== Sus scrofa TRNT1 (tRNA nucleotidyl transferase 1) ==

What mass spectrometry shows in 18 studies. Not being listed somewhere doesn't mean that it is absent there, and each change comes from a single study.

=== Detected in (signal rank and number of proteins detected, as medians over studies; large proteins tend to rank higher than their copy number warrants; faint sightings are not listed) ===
anterior pituitary cells [#1200 of 6400 (1 study)]
left atrium [#1200 of 5200 (1 study)]
pituitary gland [#1500 of 6400 (1 study)]
pancreatic ductal organoids [#1700 of 8300 (1 study)]
heart [#920 of 2400 (1 study)]
right ventricle [#1500 of 5000 (1 study)]
right atrium [#1700 of 5200 (1 study)]
left ventricle [#1700 of 5000 (1 study)]
heart left ventricle [#1600 of 3500 (1 study)]
proximal colon [#1700 of 3500 (1 study)]
peripheral blood mononuclear cells [#1600 of 2800 (1 study)]
jejunum [#1800 of 3500 (1 study)]
granulosa cells [#2000 of 3700 (2 studies, 1900 to 2100)]
endometrium [#2700 of 5100 (1 study)]
pancreas [#3100 of 6500 (2 studies, 2700 to 3400)]
lung [#2700 of 4600 (1 study)]
caudate nucleus [#2900 of 5100 (1 study)]
longissimus dorsi muscle [#2900 of 5100 (1 study)]
cecum [#2400 of 3500 (1 study)]
lung [#3300 of 6100 (1 study)]
liver [#3400 of 5600 (1 study)]
cerebral cortex [#3100 of 4600 (1 study)]